## LOC100799342 (HMA domain-containing protein) in Glycine max

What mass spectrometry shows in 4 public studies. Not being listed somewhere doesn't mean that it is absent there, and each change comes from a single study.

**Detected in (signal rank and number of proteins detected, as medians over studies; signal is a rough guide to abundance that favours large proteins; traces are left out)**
leaf	rank 840 of 7200 (1 study)
alternative protein food	rank 960 of 4300 (1 study)
radicle	rank 1600 of 3100 (1 study)
root	rank 3000 of 5500 (1 study)

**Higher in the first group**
flooding (2 days) vs non-flooded, in wild type [roots including hypocotyl of 4-day-old soybean seedlings, cultivar Enrei]: 2.4× (n=3)
flooding (2 days) vs non-flooded, in mutant line [roots including hypocotyl of 4-day-old soybean seedlings, flooding-tolerant mutant line]: 3.2× (n=3)